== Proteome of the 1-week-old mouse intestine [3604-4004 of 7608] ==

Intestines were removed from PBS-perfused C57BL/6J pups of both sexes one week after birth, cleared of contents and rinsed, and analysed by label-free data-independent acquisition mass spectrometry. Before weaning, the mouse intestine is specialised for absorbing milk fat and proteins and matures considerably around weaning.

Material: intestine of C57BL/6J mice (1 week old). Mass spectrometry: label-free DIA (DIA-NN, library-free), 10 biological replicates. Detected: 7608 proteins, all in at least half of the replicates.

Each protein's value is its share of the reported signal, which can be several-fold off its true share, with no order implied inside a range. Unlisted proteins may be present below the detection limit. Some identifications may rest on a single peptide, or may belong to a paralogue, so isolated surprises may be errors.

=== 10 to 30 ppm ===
gene name	protein name
Abcb1a	ATP-dependent translocase ABCB1
Abcf2	ATP-binding cassette sub-family F member 2
Abi3bp	ABI family member 3-binding protein
Abr	Active breakpoint cluster region-related protein
Acad10	Acyl-CoA dehydrogenase family member 10
Acot9	Acyl-coenzyme A thioesterase 9, mitochondrial
Acsl3	Fatty acid CoA ligase Acsl3
Adam17	Disintegrin and metalloproteinase domain-containing protein 17
Adck1	AarF domain-containing protein kinase 1
Akr1c12	Aldo-keto reductase a
Aldh1a2	Retinal dehydrogenase 2
Aldh1a3	Retinaldehyde dehydrogenase 3
Aldh1a7	Aldehyde dehydrogenase, cytosolic 1
Aldh7a1	Alpha-aminoadipic semialdehyde dehydrogenase
Ap3m1	AP-3 complex subunit mu-1
Apip	Methylthioribulose-1-phosphate dehydratase
Apmap	Adipocyte plasma membrane-associated protein
Aqr	RNA helicase aquarius
Arfip2	Arfaptin-2
Arhgef2	Rho guanine nucleotide exchange factor 2
Arl15	ADP-ribosylation factor-like protein 15
Armc1	Armadillo repeat-containing protein 1
Arrb1	Beta-arrestin-1
Arsa	Arylsulfatase A
Atg12	Ubiquitin-like protein ATG12
Atraid	All-trans retinoic acid-induced differentiation factor
Aven	Cell death regulator Aven
Azi2	5-azacytidine-induced protein 2
B4galnt2	Beta-1,4 N-acetylgalactosaminyltransferase 2
Baiap2l2	BAR/IMD domain-containing adapter protein 2-like 2
Baz2a	Bromodomain adjacent to zinc finger domain protein 2A
Bcl7a	B-cell CLL/lymphoma 7 protein family member A
Bet1l	BET1-like protein
Bles03	UPF0696 protein C11orf68 homolog
Bloc1s3	Biogenesis of lysosome-related organelles complex 1 subunit 3
Bmp2k	BMP-2-inducible protein kinase
Bod1l	Biorientation of chromosomes in cell division protein 1-like 1
Borcs5	BLOC-1-related complex subunit 5
Borcs7	BLOC-1-related complex subunit 7
Bud31	Protein BUD31 homolog
C4b	Complement C4-B
Ca9	Carbonic anhydrase 9
Cadm3	Cell adhesion molecule 3
Cant1	Soluble calcium-activated nucleotidase 1
Cars1	Cysteine--tRNA ligase, cytoplasmic
Cartpt	Cocaine- and amphetamine-regulated transcript protein
Cask	Peripheral plasma membrane protein CASK
Cbr4	3-oxoacyl-[acyl-carrier-protein] reductase
Ccdc102a	Coiled-coil domain-containing protein 102A
Ccdc97	Coiled-coil domain-containing protein 97
Ccl6	C-C motif chemokine 6
Cct6b	T-complex protein 1 subunit zeta-2
Cdh6	Cadherin-6
Cebpb	CCAAT/enhancer-binding protein beta
Cep170b	Centrosomal protein of 170 kDa protein B
Champ1	Chromosome alignment-maintaining phosphoprotein 1
Chmp4c	Charged multivesicular body protein 4c
Chmp6	Charged multivesicular body protein 6
Cic	Protein capicua homolog
Cks1b	Cyclin-dependent kinases regulatory subunit 1
Cldn4	Claudin-4
Clec3b	Tetranectin
Cnih4	Protein cornichon homolog 4
Coasy	Bifunctional coenzyme A synthase
Cog6	Conserved oligomeric Golgi complex subunit 6
Col5a2	Collagen alpha-2(V) chain
Commd5	COMM domain-containing protein 5
Copg2	Coatomer subunit gamma-2
Cops3	COP9 signalosome complex subunit 3
Cpne1	Copine-1
Cpsf3	Cleavage and polyadenylation specificity factor subunit 3
Cracdl	Capping protein-inhibiting regulator of actin-like
Crebzf	CREB/ATF bZIP transcription factor
Crtc1	CREB-regulated transcription coactivator 1
Crtc2	CREB-regulated transcription coactivator 2
Csk	Tyrosine-protein kinase CSK
Ctbp2	C-terminal-binding protein 2
Ctdsp1	Carboxy-terminal domain RNA polymerase II polypeptide A small phosphatase 1
Ctsf	Cathepsin F
Cttnbp2nl	CTTNBP2 N-terminal-like protein
Cul1	Cullin-1
Cx3cl1	Fractalkine
Dach1	Dachshund homolog 1
Dbt	Lipoamide acyltransferase component of branched-chain alpha-keto acid dehydrogenase complex, mitochondrial
Ddx23	RNA helicase
Ddx42	ATP-dependent RNA helicase DDX42
Decr2	Peroxisomal 2,4-dienoyl-CoA reductase [(3E)-enoyl-CoA-producing]
Dgat2	Diacylglycerol O-acyltransferase 2
Diablo	Diablo IAP-binding mitochondrial protein
Dis3l2	DIS3-like exonuclease 2
Dkc1	H/ACA ribonucleoprotein complex subunit DKC1
Dlg3	Disks large homolog 3
Dmac2l	ATP synthase subunit s, mitochondrial
Dmtn	Dematin
Dmxl1	DmX-like protein 1
Dnajb14	DnaJ homolog subfamily B member 14
Dnajb6	DnaJ homolog subfamily B member 6
Dnajc10	DnaJ homolog subfamily C member 10
Dnajc17	DnaJ homolog subfamily C member 17
Dnmt3a	DNA (cytosine-5)-methyltransferase 3A
Dnph1	5-hydroxymethyl-dUMP N-hydrolase
Drg2	Developmentally-regulated GTP-binding protein 2
Dst	Dystonin
Dynlt1	Dynein light chain Tctex-type 1
Echdc1	Ethylmalonyl-CoA decarboxylase
Ecpas	Proteasome adapter and scaffold protein ECM29
Edc3	Enhancer of mRNA-decapping protein 3
Eef1e1	Eukaryotic translation elongation factor 1 epsilon-1
Efnb1	Ephrin-B1
Eml1	Echinoderm microtubule-associated protein-like 1
Eml2	Echinoderm microtubule-associated protein-like 2
Enoph1	Enolase-phosphatase E1
Enpp1	Ectonucleotide pyrophosphatase/phosphodiesterase family member 1
Enpp4	Bis(5'-adenosyl)-triphosphatase enpp4
Ergic1	Endoplasmic reticulum-Golgi intermediate compartment protein 1
Erlin1	Erlin-1
Exoc8	Exocyst complex component 8
Exosc9	Exosome complex component RRP45
F830016B08Rik	Interferon-gamma-inducible GTPase Ifgga4 protein
Flii	Protein flightless-1 homolog
Flt3	Receptor-type tyrosine-protein kinase FLT3
Foxk1	Forkhead box protein K1
Frg1	Protein FRG1
Frmd4a	FERM domain-containing protein 4A
Fto	Alpha-ketoglutarate-dependent dioxygenase FTO
Fut11	GDP-fucose protein O-fucosyltransferase 4
Galnt2	Polypeptide N-acetylgalactosaminyltransferase 2
Gca	Grancalcin
Gcat	2-amino-3-ketobutyrate coenzyme A ligase, mitochondrial
Gcdh	Glutaryl-CoA dehydrogenase, mitochondrial
Gfm1	Elongation factor G, mitochondrial
Gipc1	PDZ domain-containing protein GIPC1
Gla	Alpha-galactosidase A
Gmfg	Glia maturation factor gamma
Gmpr	GMP reductase 1
Golm2	Protein GOLM2
Gpalpp1	GPALPP motifs-containing protein 1
Gpatch1	G patch domain-containing protein 1
Gpc4	Glypican-4
Gprin3	G protein-regulated inducer of neurite outgrowth 3
Gpx8	Probable glutathione peroxidase 8
Grwd1	Glutamate-rich WD repeat-containing protein 1
Gstk1	Glutathione S-transferase kappa 1
Gstm3	Glutathione S-transferase Mu 3
Gtf2b	Transcription initiation factor IIB
Guca2b	Guanylate cyclase activator 2B
Gucy1a1	Guanylate cyclase soluble subunit alpha-1
H2-Eb1	H-2 class II histocompatibility antigen, E-B beta chain
Hax1	HCLS1-associated protein X-1
Hgh1	Protein HGH1 homolog
Hint3	Adenosine 5'-monophosphoramidase HINT3
Hmbs	Porphobilinogen deaminase
Hrg	Histidine-rich glycoprotein
Hsd17b2	Estradiol 17-beta-dehydrogenase 2
Hsdl2	Hydroxysteroid dehydrogenase-like protein 2
Hspa13	Heat shock 70 kDa protein 13
Hspb7	Heat shock protein beta-7
Ibtk	Inhibitor of Bruton tyrosine kinase
Ier3ip1	Immediate early response 3-interacting protein 1
Ifngr1	Interferon gamma receptor 1
Ighv5-9-1	Immunoglobulin heavy variable 5-9-1
Il10rb	Interleukin-10 receptor subunit beta
Impdh2	Inosine-5'-monophosphate dehydrogenase 2
Inpp1	Inositol polyphosphate 1-phosphatase
Insr	Insulin receptor
Irak4	Interleukin-1 receptor-associated kinase 4
Itga8	Integrin alpha-8
Itprid2	Protein ITPRID2
Jtb	Protein JTB
Kif21b	Kinesin-like protein KIF21B
Klf5	Krueppel-like factor 5
Krt14	Keratin, type I cytoskeletal 14
Krt42	Keratin, type I cytoskeletal 42
Ksr1	Kinase suppressor of Ras 1
Lactb2	Endoribonuclease LACTB2
Lama2	Laminin subunit alpha-2
Larp7	La-related protein 7
Lcmt1	Leucine carboxyl methyltransferase 1
Lemd3	Inner nuclear membrane protein Man1
Lias	Lipoyl synthase, mitochondrial
Lig1	DNA ligase 1
Lims2	LIM and senescent cell antigen-like-containing domain protein 2
Lnpk	Endoplasmic reticulum junction formation protein lunapark
Lrp2bp	LRP2-binding protein
Lrrc1	Leucine-rich repeat-containing protein 1
Lrrc20	Leucine-rich repeat-containing protein 20
Lrrc40	Leucine-rich repeat-containing protein 40
Ly6h	Lymphocyte antigen 6H
Lypd5	Ly6/PLAUR domain-containing protein 5
Mafb	Transcription factor MafB
Magi1	Membrane-associated guanylate kinase, WW and PDZ domain-containing protein 1
Magi2	Membrane-associated guanylate kinase, WW and PDZ domain-containing protein 2
Man2c1	Alpha-mannosidase 2C1
Mapkapk2	MAP kinase-activated protein kinase 2
Mark2	Serine/threonine-protein kinase MARK2
Mars1	Methionine--tRNA ligase, cytoplasmic
Mcm7	DNA replication licensing factor MCM7
Mettl26	Methyltransferase-like 26
Mical3	[F-actin]-monooxygenase MICAL3
Micall2	MICAL-like protein 2
Mmgt1	ER membrane protein complex subunit 5
Mmrn2	Multimerin-2
Mmut	Methylmalonyl-CoA mutase, mitochondrial
Morn1	MORN repeat-containing 1
Mrc2	C-type mannose receptor 2
Mrpl18	Large ribosomal subunit protein uL18m
Mrpl23	Large ribosomal subunit protein uL23m
Mrpl28	Large ribosomal subunit protein bL28m
Mrpl38	Large ribosomal subunit protein mL38
Mrpl45	Large ribosomal subunit protein mL45
Mrpl47	Large ribosomal subunit protein uL29m
Mrpl52	Large ribosomal subunit protein mL52
Mrpl9	Large ribosomal subunit protein bL9m
Mrps27	Small ribosomal subunit protein mS27
Mrps9	Small ribosomal subunit protein uS9m
Mtch1	Mitochondrial carrier homolog 1
Mtnd4	NADH-ubiquinone oxidoreductase chain 4
Myo5a	Unconventional myosin-Va
Mzt2	Mitotic-spindle organizing protein 2
Naa10	N-alpha-acetyltransferase 10
Nacc1	Nucleus accumbens-associated protein 1
Naglu	Alpha-N-acetylglucosaminidase
Napsa	Napsin-A
Nat2	Arylamine N-acetyltransferase 2
Ncbp2	Nuclear cap-binding protein subunit 2
Ncbp3	Nuclear cap-binding protein subunit 3
Ncor1	Nuclear receptor corepressor 1
Ndufaf5	Arginine-hydroxylase NDUFAF5, mitochondrial
Negr1	Neuronal growth regulator 1
Nelfcd	Negative elongation factor D
Nfib	Nuclear factor 1 B-type
Nfix	Nuclear factor 1 X-type
Ngef	Ephexin-1
Noc3l	Nucleolar complex protein 3 homolog
Nqo2	Ribosyldihydronicotinamide dehydrogenase [quinone]
Nsdhl	Sterol-4-alpha-carboxylate 3-dehydrogenase, decarboxylating
Nudt16l1	Tudor-interacting repair regulator protein
Nup155	Nuclear pore complex protein Nup155
Nup188	Nucleoporin NUP188
Nup35	Nucleoporin NUP35
Nup93	Nuclear pore complex protein Nup93
Nvl	Nuclear valosin-containing protein-like
Odr4	Protein odr-4 homolog
Osbpl9	Oxysterol-binding protein-related protein 9
Otoa	Otoancorin
Otud4	OTU domain-containing protein 4
Pabpc4	Polyadenylate-binding protein
Pam	Peptidyl-glycine alpha-amidating monooxygenase
Pard3	Partitioning defective 3 homolog
Pard3b	Partitioning defective 3 homolog B
Pcdh7	Protocadherin 7
Pcmtd1	Protein-L-isoaspartate O-methyltransferase domain-containing protein 1
Pde12	2',5'-phosphodiesterase 12
Pdia5	Protein disulfide-isomerase A5
Pdrg1	p53 and DNA damage-regulated protein 1
Pfas	Phosphoribosylformylglycinamidine synthase
Pgap1	GPI inositol-deacylase
Pitpnb	Phosphatidylinositol transfer protein beta isoform
Pitrm1	Presequence protease, mitochondrial
Pla2g15	Lysosomal phospholipase A and acyltransferase
Plaa	Phospholipase A-2-activating protein
Plscr3	Phospholipid scramblase 3
Pold4	DNA polymerase delta subunit 4
Poldip2	Polymerase delta-interacting protein 2
Polr2a	DNA-directed RNA polymerase II subunit RPB1
Pomp	Proteasome maturation protein
Ppcs	Phosphopantothenate--cysteine ligase
Ppm1h	Protein phosphatase 1H
Ppp1cc	Serine/threonine-protein phosphatase PP1-gamma catalytic subunit
Ppp2r5d	Serine/threonine-protein phosphatase 2A 56 kDa regulatory subunit
Ppp3cb	Serine/threonine-protein phosphatase 2B catalytic subunit beta isoform
Ppp6c	Serine/threonine-protein phosphatase 6 catalytic subunit
Ppp6r2	Serine/threonine-protein phosphatase 6 regulatory subunit 2
Praf2	PRA1 family protein 2
Prdx6b	Peroxiredoxin-6
Prkab1	5'-AMP-activated protein kinase subunit beta-1
Prkca	Protein kinase C alpha type
Prkrip1	PRKR-interacting protein 1
Prnd	Prion-like protein doppel
Prodh	Proline dehydrogenase 1, mitochondrial
Prrt2	Proline-rich transmembrane protein 2
Prxl2a	Peroxiredoxin-like 2A
Psmg2	Proteasome assembly chaperone 2
Ptp4a1	Protein tyrosine phosphatase type IVA 1
Pus7	Pseudouridylate synthase 7 homolog
Q5EBG8	Uncharacterized protein C1orf50 homolog
Q80WR5	UPF0688 protein C1orf174 homolog
Q8K039	Uncharacterized protein KIAA1143 homolog
Rab17	Ras-related protein Rab-17
Rab27b	Ras-related protein Rab-27B
Rabgap1	Rab GTPase-activating protein 1
Rabggta	Geranylgeranyl transferase type-2 subunit alpha
Ramac	RNA guanine-N7 methyltransferase activating subunit
Rap1a	Ras-related protein Rap-1A
Rap2c	Ras-related protein Rap-2c
Rasip1	Ras-interacting protein 1
Rbm33	RNA-binding protein 33
Rbp4	Retinol-binding protein 4
Recql5	ATP-dependent DNA helicase Q5
Reps1	RalBP1-associated Eps domain-containing protein 1
Rere	Arginine-glutamic acid dipeptide repeats protein
Rfc2	Replication factor C subunit 2
Ring1	E3 ubiquitin-protein ligase RING1
Rmdn1	Regulator of microtubule dynamics protein 1
Rnasel	2-5A-dependent ribonuclease
Rnf7	RING-box protein 2
Ror2	Tyrosine-protein kinase transmembrane receptor ROR2
Rprd1a	Regulation of nuclear pre-mRNA domain-containing protein 1A
Rprd2	Regulation of nuclear pre-mRNA domain-containing protein 2
Rps6kb1	Ribosomal protein S6 kinase beta-1
Rrm1	Ribonucleoside-diphosphate reductase large subunit
Rrs1	Ribosome biogenesis regulatory protein homolog
Rsl1d1	Ribosomal L1 domain-containing protein 1
Rsrc2	Arginine/serine-rich coiled-coil protein 2
Scaf1	Splicing factor, arginine/serine-rich 19
Scg3	Secretogranin-3
Scgb1b27	ABPA27
Scly	Selenocysteine lyase
Sec23ip	SEC23-interacting protein
Sfxn3	Sideroflexin-3
Sgpp1	Sphingosine-1-phosphate phosphatase 1
Sh3pxd2b	SH3 and PX domain-containing protein 2B
Siae	Sialate O-acetylesterase
Slc28a2	Sodium/nucleoside cotransporter 2
Slc44a1	Choline transporter-like protein 1
Slc44a2	Choline transporter-like protein 2
Slc4a2	Anion exchange protein 2
Slc6a11	Sodium- and chloride-dependent GABA transporter 3
Slc9a1	Sodium/hydrogen exchanger 1
Slc9a3	Sodium/hydrogen exchanger 3
Slco2a1	Solute carrier organic anion transporter family member 2A1
Sltm	SAFB-like transcription modulator
Smad4	Mothers against decapentaplegic homolog 4
Smchd1	Structural maintenance of chromosomes flexible hinge domain-containing protein 1
Smim8	Small integral membrane protein 8
Snx15	Sorting nexin-15
Sowahb	Ankyrin repeat domain-containing protein SOWAHB
Spryd4	SPRY domain-containing protein 4
Sptlc2	Serine palmitoyltransferase 2
Srpra	Signal recognition particle receptor subunit alpha
Stat5b	Signal transducer and activator of transcription 5B
Stxbp6	Syntaxin-binding protein 6
Sugp1	SURP and G-patch domain-containing protein 1
Tbcc	Tubulin-specific chaperone C
Tex10	Testis-expressed protein 10
Tfip11	Tuftelin-interacting protein 11
Thoc1	THO complex subunit 1
Thoc2	THO complex subunit 2
Thoc3	THO complex subunit 3
Tiprl	TIP41-like protein
Tjap1	Tight junction-associated protein 1
Tle3	Transducin-like enhancer protein 3
Tma16	Translation machinery-associated protein 16
Tmem139	Transmembrane protein 139
Tmem43	Transmembrane protein 43
Tmem59	Transmembrane protein 59
Tmem65	Transmembrane protein 65
Tmprss4	Transmembrane protease serine 4
Tmx2	Thioredoxin-related transmembrane protein 2
Tomm40	Mitochondrial import receptor subunit TOM40 homolog
Tp53bp1	TP53-binding protein 1
Tprkb	EKC/KEOPS complex subunit Tprkb
Traf3ip2	E3 ubiquitin ligase TRAF3IP2
Traj38	T cell receptor alpha joining 38
Tram1	Translocating chain-associated membrane protein 1
Trappc4	Trafficking protein particle complex subunit 4
Trip6	Thyroid receptor-interacting protein 6
Tsc22d2	TSC22 domain family protein 2
Tsen34	tRNA-splicing endonuclease subunit Sen34
Tspan15	Tetraspanin-15
Ttc9c	Tetratricopeptide repeat protein 9C
Ttll12	Tubulin--tyrosine ligase-like protein 12
Ubac1	Ubiquitin-associated domain-containing protein 1
Ube2f	NEDD8-conjugating enzyme UBE2F
Ube2q1	Ubiquitin-conjugating enzyme E2 Q1
Ublcp1	Ubiquitin-like domain-containing CTD phosphatase 1
Ubr4	E3 ubiquitin-protein ligase UBR4
Ubtd2	Ubiquitin domain-containing protein 2
Uckl1	Uridine-cytidine kinase-like 1
Unc119b	Protein unc-119 homolog B
Uqcc4	Ubiquinol-cytochrome c reductase complex assembly factor 4
Uri1	Unconventional prefoldin RPB5 interactor
Usp16	Ubiquitin carboxyl-terminal hydrolase 16
Usp8	Ubiquitin carboxyl-terminal hydrolase 8
Usp9x	Ubiquitin carboxyl-terminal hydrolase 9X
Vegfa	Vascular endothelial growth factor A, long form
Vps16	Vacuolar protein sorting-associated protein 16 homolog
Vps37c	Vacuolar protein sorting-associated protein 37C
Vps72	Vacuolar protein sorting-associated protein 72 homolog
Wac	WW domain-containing adapter protein with coiled-coil
Wbp4	WW domain-binding protein 4
Wdr44	WD repeat-containing protein 44
Yipf4	Protein YIPF4
Zc2hc1a	Zinc finger C2HC domain-containing protein 1A
Zdhhc5	Palmitoyltransferase ZDHHC5
Zg16	Zymogen granule membrane protein 16
Zhx1	Zinc fingers and homeoboxes protein 1
Zmat2	Zinc finger matrin-type protein 2
Znf593	Zinc finger protein 593
Znf598	E3 ubiquitin-protein ligase ZNF598
Zwint	Outer kinetochore KNL1 complex subunit ZWINT